**Compounds identified by LC-MS/MS in unbleached all-purpose wheat flour (Triticum aestivum)**

Unbleached all-purpose flour, milled from common wheat, was extracted with ethanol and analysed by reversed-phase liquid chromatography with positive-mode tandem mass spectrometry. Compound names come from matching fragmentation spectra to spectral libraries, which identifies only a small fraction of the metabolites.

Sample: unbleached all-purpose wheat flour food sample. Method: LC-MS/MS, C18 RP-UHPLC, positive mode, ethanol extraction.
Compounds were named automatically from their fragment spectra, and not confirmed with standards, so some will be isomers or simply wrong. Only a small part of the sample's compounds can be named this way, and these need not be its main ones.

Glycerophosphocholine
Lumichrome
Phenylalanine
Riboflavin
Sinapine
Thiamine
Tryptophan

Thiamine and riboflavin are B vitamins routinely added to enriched all-purpose flour, and lumichrome is a light-induced breakdown product of riboflavin. Glycerophosphocholine is a plausible grain constituent; sinapine is characteristic of mustard-family seeds, so its presence in wheat flour is uncertain.